**TRXH Thioredoxin H1 in Oryza sativa [Q0D840]**

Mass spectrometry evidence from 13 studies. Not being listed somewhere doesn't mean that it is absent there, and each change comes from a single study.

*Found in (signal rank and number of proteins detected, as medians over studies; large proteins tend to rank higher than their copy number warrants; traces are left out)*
seedling  rank 78 of 4200 (1 study)
seed  rank 270 of 6000 (1 study)
leaf  rank 280 of 4500 (8 studies, middle half 200 to 510)
shoot (Oryza sativa with Rhizoctonia solani)  rank 380 of 4300 (1 study)
shoot  rank 390 of 4300 (1 study)
leaf (Oryza sativa with Schizotetranychus oryzae)  rank 170 of 510 (1 study)
leaf (Oryza sativa with Magnaporthe oryzae)  rank 420 of 2300 (1 study)
cultured cells  rank 400 of 1900 (1 study)
anther  rank 1100 of 1700 (1 study)

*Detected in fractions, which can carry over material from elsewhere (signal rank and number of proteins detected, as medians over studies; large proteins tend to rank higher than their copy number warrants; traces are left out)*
shoot, extracellular vesicles  rank 150 of 3900 (1 study)
shoot, extracellular vesicles (Oryza sativa with Rhizoctonia solani)  rank 150 of 3300 (1 study)
mature grain, starch granules  rank 190 of 1200 (1 study)